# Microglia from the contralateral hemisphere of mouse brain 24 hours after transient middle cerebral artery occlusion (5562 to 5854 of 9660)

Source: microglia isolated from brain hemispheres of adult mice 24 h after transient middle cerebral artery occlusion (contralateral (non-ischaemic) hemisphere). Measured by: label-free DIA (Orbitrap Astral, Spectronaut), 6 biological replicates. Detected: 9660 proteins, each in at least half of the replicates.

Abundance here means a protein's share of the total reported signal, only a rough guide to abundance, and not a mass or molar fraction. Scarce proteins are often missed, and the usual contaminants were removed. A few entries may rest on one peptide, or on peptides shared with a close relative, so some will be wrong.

| symbol | description | abundance (ppm) |
| --- | --- | --- |
| Fkbp7 | Peptidyl-prolyl cis-trans isomerase FKBP7 | 12 |
| Spg11 | Spatacsin | 12 |
| Hdac10 | Polyamine deacetylase HDAC10 | 12 |
| Grm2 | Metabotropic glutamate receptor 2 | 12 |
| Man1b1 | Endoplasmic reticulum mannosyl-oligosaccharide 1,2-alpha-mannosidase | 12 |
| Sparcl1 | SPARC-like protein 1 | 12 |
| Agpat5 | 1-acyl-sn-glycerol-3-phosphate acyltransferase epsilon | 12 |
| Slc12a6 | Solute carrier family 12 member 6 | 12 |
| Brd7 | Bromodomain-containing protein 7 | 12 |
| Nde1 | Nuclear distribution protein nudE homolog 1 | 12 |
| Vil1 | Villin-1 | 12 |
| Tor3a | Torsin-3A | 12 |
| Fbxl21 | F-box/LRR-repeat protein 21 | 12 |
| Arid4a | AT-rich interactive domain-containing protein 4A | 12 |
| Sys1 | Protein SYS1 homolog | 12 |
| Gstt3 | Glutathione S-transferase theta-3 | 12 |
| Plekha7 | Pleckstrin homology domain-containing family A member 7 | 12 |
| Ripk1 | Receptor-interacting serine/threonine-protein kinase 1 | 12 |
| Borcs8 | BLOC-1-related complex subunit 8 | 12 |
| Ube4b | Ubiquitin conjugation factor E4 B | 12 |
| Man2a2 | Alpha-mannosidase 2x | 12 |
| Prkdc | DNA-dependent protein kinase catalytic subunit | 12 |
| Tbc1d10a | TBC1 domain family member 10A | 12 |
| Arhgap31 | Rho GTPase-activating protein 31 | 12 |
| Acvrl1 | Activin receptor type-1-like | 12 |
| Med13 | Mediator of RNA polymerase II transcription subunit 13 | 12 |
| Clpb | Mitochondrial disaggregase | 12 |
| Med1 | Mediator of RNA polymerase II transcription subunit 1 | 12 |
| Pop4 | Ribonuclease P protein subunit p29 | 12 |
| Cep128 | Centrosomal protein of 128 kDa | 12 |
| Mapda | N6-Methyl-AMP deaminase | 12 |
| Ubap2 | Ubiquitin-associated protein 2 | 12 |
| Afg1l | AFG1-like ATPase | 12 |
| Selenoo | Protein adenylyltransferase SelO, mitochondrial | 12 |
| Eif2d | Eukaryotic translation initiation factor 2D | 11 |
| Hdac6 | Protein deacetylase HDAC6 | 11 |
| Cmklr1 | Chemerin-like receptor 1 | 11 |
| Tmem222 | Transmembrane protein 222 | 11 |
| Ap3s2 | AP-3 complex subunit sigma-2 | 11 |
| Ints3 | Integrator complex subunit 3 | 11 |
| Xlr | X-linked lymphocyte-regulated protein PM1 | 11 |
| Fam168b | Myelin-associated neurite-outgrowth inhibitor | 11 |
| Camlg | Guided entry of tail-anchored proteins factor CAMLG | 11 |
| Rbak | RB-associated KRAB zinc finger protein | 11 |
| Mrpl58 | Large ribosomal subunit protein mL62 | 11 |
| Mtres1 | Mitochondrial transcription rescue factor 1 | 11 |
| Tmem97 | Sigma intracellular receptor 2 | 11 |
| Deptor | DEP domain-containing mTOR-interacting protein | 11 |
| Nagpa | N-acetylglucosamine-1-phosphodiester alpha-N-acetylglucosaminidase | 11 |
| Gkap1 | G kinase-anchoring protein 1 | 11 |
| Elapor2 | Endosome/lysosome-associated apoptosis and autophagy regulator family member 2 | 11 |
| Tasor | Protein TASOR | 11 |
| Dis3l2 | DIS3-like exonuclease 2 | 11 |
| Uqcc6 | Ubiquinol-cytochrome c reductase complex assembly factor 6 | 11 |
| Map4k4 | Mitogen-activated protein kinase kinase kinase kinase 4 | 11 |
| Nhsl3 | NHS-like protein 3 | 11 |
| Znf260 | Zinc finger protein 260 | 11 |
| Abcb10 | ATP-binding cassette sub-family B member 10, mitochondrial | 11 |
| Prr12 | Proline-rich protein 12 | 11 |
| Dnlz | DNL-type zinc finger protein | 11 |
| Nhsl1 | NHS-like protein 1 | 11 |
| Prpf18 | Pre-mRNA-splicing factor 18 | 11 |
| Atg7 | Ubiquitin-like modifier-activating enzyme ATG7 | 11 |
| Ralgapb | Ral GTPase-activating protein subunit beta | 11 |
| Gcat | 2-amino-3-ketobutyrate coenzyme A ligase, mitochondrial | 11 |
| Abhd10 | Palmitoyl-protein thioesterase ABHD10, mitochondrial | 11 |
| Tango2 | Transport and Golgi organization 2 homolog | 11 |
| Pofut1 | GDP-fucose protein O-fucosyltransferase 1 | 11 |
| Nab1 | NGFI-A-binding protein 1 | 11 |
| Sv2a | Synaptic vesicle glycoprotein 2A | 11 |
| Igf1r | Insulin-like growth factor 1 receptor | 11 |
| Mrpl38 | Large ribosomal subunit protein mL38 | 11 |
| Ybx3 | Y-box-binding protein 3 | 11 |
| Slc6a17 | Sodium-dependent neutral amino acid transporter SLC6A17 | 11 |
| Poc1b | POC1 centriolar protein homolog B | 11 |
| Bag2 | BAG family molecular chaperone regulator 2 | 11 |
| Etnppl | Ethanolamine-phosphate phospho-lyase | 11 |
| Icam2 | Intercellular adhesion molecule 2 | 11 |
| Nlrp1a | NACHT, LRR and PYD domains-containing protein 1a | 11 |
| Snap47 | Synaptosomal-associated protein 47 | 11 |
| Prelid1 | PRELI domain-containing protein 1, mitochondrial | 11 |
| Afap1 | Actin filament-associated protein 1 | 11 |
| Gtpbp4 | GTP-binding protein 4 | 11 |
| Mrgbp | MRG/MORF4L-binding protein | 11 |
| Slc4a5 | Electrogenic sodium bicarbonate cotransporter 4 | 11 |
| S100a16 | Protein S100-A16 | 11 |
| Cdk14 | Cyclin-dependent kinase 14 | 11 |
| Pank2 | Pantothenate kinase 2, mitochondrial | 11 |
| Bcl2 | Apoptosis regulator Bcl-2 | 11 |
| Cadm2 | Cell adhesion molecule 2 | 11 |
| Tcaf2 | TRPM8 channel-associated factor 2 | 11 |
| Surf6 | Surfeit locus protein 6 | 11 |
| Zbtb22 | Zinc finger and BTB domain-containing protein 22 | 11 |
| Slc19a3 | Thiamine transporter 2 | 11 |
| Mnt | Max-binding protein MNT | 11 |
| Map3k20 | Mitogen-activated protein kinase kinase kinase 20 | 11 |
| Pet117 | Protein PET117 homolog, mitochondrial | 11 |
| Nf1 | Neurofibromin | 11 |
| Slc9a6 | Sodium/hydrogen exchanger 6 | 11 |
| Impdh1 | Inosine-5'-monophosphate dehydrogenase 1 | 11 |
| Bcas3 | BCAS3 microtubule associated cell migration factor | 11 |
| Hs2st1 | Heparan sulfate 2-O-sulfotransferase 1 | 11 |
| Tmem254 | Transmembrane protein 254 | 11 |
| Zfx | Zinc finger X-chromosomal protein | 11 |
| Rogdi | Protein rogdi homolog | 11 |
| Nostrin | Nostrin | 11 |
| Fibp | Acidic fibroblast growth factor intracellular-binding protein | 11 |
| Itpk1 | Inositol-tetrakisphosphate 1-kinase | 11 |
| Rassf5 | Ras association domain-containing protein 5 | 11 |
| Lsr | Lipolysis-stimulated lipoprotein receptor | 11 |
| Ugt8 | 2-hydroxyacylsphingosine 1-beta-galactosyltransferase | 11 |
| Elavl3 | ELAV-like protein 3 | 11 |
| Slc6a9 | Sodium- and chloride-dependent glycine transporter 1 | 11 |
| Mib2 | E3 ubiquitin-protein ligase MIB2 | 11 |
| Igf1 | Insulin-like growth factor 1 | 11 |
| Mrpl43 | Large ribosomal subunit protein mL43 | 11 |
| Epx | Eosinophil peroxidase | 11 |
| Raf1 | RAF proto-oncogene serine/threonine-protein kinase | 11 |
| Hectd3 | E3 ubiquitin-protein ligase HECTD3 | 11 |
| Stx3 | Syntaxin-3 | 11 |
| Tspan14 | Tetraspanin-14 | 11 |
| Dera | Deoxyribose-phosphate aldolase | 11 |
| Itga5 | Integrin alpha-5 | 11 |
| Rac3 | Ras-related C3 botulinum toxin substrate 3 | 11 |
| Mx2 | Interferon-induced GTP-binding protein Mx2 | 11 |
| Qtrt1 | Queuine tRNA-ribosyltransferase catalytic subunit 1 | 11 |
| Pnpt1 | Polyribonucleotide nucleotidyltransferase 1, mitochondrial | 11 |
| L3mbtl3 | Lethal(3)malignant brain tumor-like protein 3 | 11 |
| Hdac9 | Histone deacetylase 9 | 11 |
| Map3k2 | Mitogen-activated protein kinase kinase kinase 2 | 11 |
| Armcx2 | Armadillo repeat-containing X-linked protein 2 | 11 |
| Zfyve16 | Zinc finger FYVE domain-containing protein 16 | 11 |
| Rbks | Ribokinase | 11 |
| Ccny | Cyclin-Y | 11 |
| Slc16a8 | Monocarboxylate transporter 3 | 11 |
| Dclre1c | Protein artemis | 11 |
| Gopc | Golgi-associated PDZ and coiled-coil motif-containing protein | 11 |
| Dennd11 | DENN domain-containing protein 11 | 11 |
| Slc39a10 | Zinc transporter ZIP10 | 11 |
| Cbfa2t3 | Protein CBFA2T3 | 11 |
| Znf24 | Zinc finger protein 24 | 11 |
| Noc2l | Nucleolar complex protein 2 homolog | 11 |
| Nfix | Nuclear factor 1 X-type | 11 |
| Qsox2 | Sulfhydryl oxidase 2 | 11 |
| Prepl | Prolyl endopeptidase-like | 11 |
| Arfip2 | Arfaptin-2 | 11 |
| Tmed8 | Protein TMED8 | 11 |
| Ctsg | Cathepsin G | 11 |
| Arsk | Arylsulfatase K | 11 |
| Clec4a | C-type lectin domain family 4 member A | 11 |
| Eml6 | Echinoderm microtubule-associated protein-like 6 | 11 |
| Pdgfa | Platelet-derived growth factor subunit A | 11 |
| Tmub1 | Transmembrane and ubiquitin-like domain-containing protein 1 | 11 |
| Avl9 | Late secretory pathway protein AVL9 homolog | 11 |
| Sfxn2 | Sideroflexin-2 | 11 |
| Akap1 | A-kinase anchor protein 1, mitochondrial | 11 |
| Skt | Sickle tail protein | 11 |
| Rbfox2 | RNA binding protein fox-1 homolog 2 | 11 |
| Cntln | Centlein | 11 |
| Med21 | Mediator of RNA polymerase II transcription subunit 21 | 11 |
| Ubr3 | E3 ubiquitin-protein ligase UBR3 | 11 |
| Arfrp1 | ADP-ribosylation factor-related protein 1 | 11 |
| Fabp7 | Fatty acid-binding protein, brain | 11 |
| C1qtnf4 | Complement C1q tumor necrosis factor-related protein 4 | 11 |
| Cldn3 | Claudin-3 | 11 |
| Gga3 | ADP-ribosylation factor-binding protein GGA3 | 11 |
| Ttc9 | Tetratricopeptide repeat protein 9A | 11 |
| Slc7a10 | Asc-type amino acid transporter 1 | 11 |
| Setd2 | Histone-lysine N-methyltransferase SETD2 | 11 |
| Foxk2 | Forkhead box protein K2 | 11 |
| Mrps11 | Small ribosomal subunit protein uS11m | 11 |
| Otud7b | OTU domain-containing protein 7B | 11 |
| Klhl11 | Kelch-like protein 11 | 11 |
| Ppt2 | Lysosomal thioesterase PPT2 | 11 |
| Snca | Alpha-synuclein | 11 |
| Whr1 | Winged helix repair factor 1 | 11 |
| Stk11ip | Serine/threonine-protein kinase 11-interacting protein | 11 |
| Znf76 | Zinc finger protein 76 | 11 |
| Cyb561a3 | Lysosomal membrane ascorbate-dependent ferrireductase CYB561A3 | 11 |
| Dtd2 | D-aminoacyl-tRNA deacylase 2 | 11 |
| Cog7 | Conserved oligomeric Golgi complex subunit 7 | 11 |
| Nubp2 | Cytosolic Fe-S cluster assembly factor NUBP2 | 11 |
| Rell1 | RELT-like protein 1 | 11 |
| Bri3 | Membrane protein BRI3 | 11 |
| Gnl3 | Guanine nucleotide-binding protein-like 3 | 11 |
| Pdf | Peptide deformylase, mitochondrial | 11 |
| Gab1 | GRB2-associated-binding protein 1 | 11 |
| Cog6 | Conserved oligomeric Golgi complex subunit 6 | 11 |
| Prx | Periaxin | 11 |
| Cacul1 | CDK2-associated and cullin domain-containing protein 1 | 11 |
| Slc25a14 | Brain mitochondrial carrier protein 1 | 11 |
| Dpy19l4 | Probable C-mannosyltransferase DPY19L4 | 11 |
| Atraid | All-trans retinoic acid-induced differentiation factor | 11 |
| Mgat2 | Alpha-1,6-mannosyl-glycoprotein 2-beta-N-acetylglucosaminyltransferase | 11 |
| Slc30a3 | Probable proton-coupled zinc antiporter SLC30A3 | 11 |
| Trappc10 | Trafficking protein particle complex subunit 10 | 11 |
| Ccnt2 | Cyclin-T2 | 11 |
| Coq5 | 2-methoxy-6-polyprenyl-1,4-benzoquinol methylase, mitochondrial | 11 |
| Pnpla6 | Patatin-like phospholipase domain-containing protein 6 | 11 |
| Akap10 | A-kinase anchor protein 10, mitochondrial | 11 |
| Brms1l | Breast cancer metastasis-suppressor 1-like protein | 11 |
| Ift27 | Intraflagellar transport protein 27 homolog | 11 |
| Cnst | Consortin | 11 |
| Ube2q1 | Ubiquitin-conjugating enzyme E2 Q1 | 11 |
| Acsl3 | Fatty acid CoA ligase Acsl3 | 11 |
| Igsf6 | Immunoglobulin superfamily member 6 | 11 |
| Tbc1d9 | TBC1 domain family member 9 | 11 |
| Timp2 | Metalloproteinase inhibitor 2 | 11 |
| Tcf7l2 | Transcription factor 7-like 2 | 11 |
| Wdr74 | WD repeat-containing protein 74 | 11 |
| Syvn1 | E3 ubiquitin-protein ligase synoviolin | 11 |
| Micu1 | Calcium uptake protein 1, mitochondrial | 11 |
| Syt4 | Synaptotagmin-4 | 11 |
| Rps6kc1 | Ribosomal protein S6 kinase delta-1 | 11 |
| Ifi205a | Interferon-activable protein 205-A | 11 |
| Tgfb1 | Transforming growth factor beta-1 proprotein | 11 |
| Ccdc13 | Coiled-coil domain-containing protein 13 | 11 |
| Rnf185 | E3 ubiquitin-protein ligase RNF185 | 11 |
| Txndc9 | Thioredoxin domain-containing protein 9 | 11 |
| Gsap | Gamma-secretase-activating protein | 11 |
| Rab34 | Ras-related protein Rab-34 | 11 |
| Blzf1 | Golgin-45 | 11 |
| Tm4sf1 | Transmembrane 4 L6 family member 1 | 11 |
| Strbp | Spermatid perinuclear RNA-binding protein | 11 |
| Adcy7 | Adenylate cyclase type 7 | 11 |
| Fntb | Protein farnesyltransferase subunit beta | 11 |
| Inpp4b | Type II inositol 3,4-bisphosphate 4-phosphatase | 11 |
| Cars2 | Probable cysteine--tRNA ligase, mitochondrial | 11 |
| Cilp2 | Cartilage intermediate layer protein 2 | 11 |
| Tmem115 | Transmembrane protein 115 | 11 |
| Snx8 | Sorting nexin-8 | 11 |
| Tmem17 | Transmembrane protein 17 | 11 |
| Lcor | Ligand-dependent corepressor | 11 |
| Wdr24 | GATOR2 complex protein WDR24 | 11 |
| Heatr5a | HEAT repeat-containing protein 5A | 11 |
| Imp4 | U3 small nucleolar ribonucleoprotein protein IMP4 | 11 |
| Lias | Lipoyl synthase, mitochondrial | 11 |
| Sema4d | Semaphorin-4D | 11 |
| Fndc3b | Fibronectin type III domain-containing protein 3B | 11 |
| Med31 | Mediator of RNA polymerase II transcription subunit 31 | 11 |
| Ehbp1l1 | EH domain-binding protein 1-like protein 1 | 11 |
| Pcmtd1 | Protein-L-isoaspartate O-methyltransferase domain-containing protein 1 | 11 |
| Eif1ax | Eukaryotic translation initiation factor 1A, X-chromosomal | 11 |
| Coq6 | Ubiquinone biosynthesis monooxygenase COQ6, mitochondrial | 11 |
| Morf4l2 | Mortality factor 4-like protein 2 | 10 |
| Ppp1r14a | Protein phosphatase 1 regulatory subunit 14A | 10 |
| Cmc2 | COX assembly mitochondrial protein 2 homolog | 10 |
| Q5EBG8 | Uncharacterized protein C1orf50 homolog | 10 |
| Coq8a | Atypical kinase COQ8A, mitochondrial | 10 |
| Tmem104 | Transmembrane protein 104 | 10 |
| Rufy3 | Protein RUFY3 | 10 |
| Mob3a | MOB kinase activator 3A | 10 |
| Unc13a | Protein unc-13 homolog A | 10 |
| Lmo2 | Rhombotin-2 | 10 |
| Lrrc40 | Leucine-rich repeat-containing protein 40 | 10 |
| Adissp | Adipose-secreted signaling protein | 10 |
| Trim34a | E3 ubiquitin-protein ligase TRIM34A | 10 |
| Xrcc4 | DNA repair protein XRCC4 | 10 |
| Megf9 | Multiple epidermal growth factor-like domains protein 9 | 10 |
| Gabpb2 | GA-binding protein subunit beta-2 | 10 |
| Cactin | Splicing factor Cactin | 10 |
| Cib1 | Calcium and integrin-binding protein 1 | 10 |
| Rfc3 | Replication factor C subunit 3 | 10 |
| Cnep1r1 | Nuclear envelope phosphatase-regulatory subunit 1 | 10 |
| Kmt2b | Histone-lysine N-methyltransferase 2B | 10 |
| Rsrc1 | Serine/Arginine-related protein 53 | 10 |
| Hectd1 | E3 ubiquitin-protein ligase HECTD1 | 10 |
| Znfx1 | NFX1-type zinc finger-containing protein 1 | 10 |
| Srp19 | Signal recognition particle 19 kDa protein | 10 |
| Parp4 | Protein mono-ADP-ribosyltransferase PARP4 | 10 |
| Ptgfrn | Prostaglandin F2 receptor negative regulator | 10 |
| Ift56 | Intraflagellar transport protein 56 | 10 |
| Nkap | NF-kappa-B-activating protein | 10 |
| Irak2 | Interleukin-1 receptor-associated kinase-like 2 | 10 |
| Irag2 | Inositol 1,4,5-triphosphate receptor associated 2 | 10 |
| Enah | Protein enabled homolog | 10 |
| Pals1 | Protein PALS1 | 10 |
| Fgfr2 | Fibroblast growth factor receptor 2 | 10 |
| H2-Aa | H-2 class II histocompatibility antigen, A-B alpha chain | 10 |
| Tuba1b | Tubulin alpha-1B chain | 10 |
| Nop14 | Nucleolar protein 14 | 10 |
| Phc2 | Polyhomeotic-like protein 2 | 10 |
| Cck | Cholecystokinin | 10 |
| Slc4a4 | Electrogenic sodium bicarbonate cotransporter 1 | 10 |
| Cfap36 | Cilia- and flagella-associated protein 36 | 10 |
| Fam193a | Protein FAM193A | 10 |
| Tpk1 | Thiamine pyrophosphokinase 1 | 10 |
| Bbox1 | Gamma-butyrobetaine dioxygenase | 10 |
| Lss | Lanosterol synthase | 10 |
| Prelp | Prolargin | 10 |
| Ptdss2 | Phosphatidylserine synthase 2 | 10 |
| Tmcc2 | Transmembrane and coiled-coil domains protein 2 | 10 |
| Q3U7U4 | Transmembrane protein C1orf162 homolog | 10 |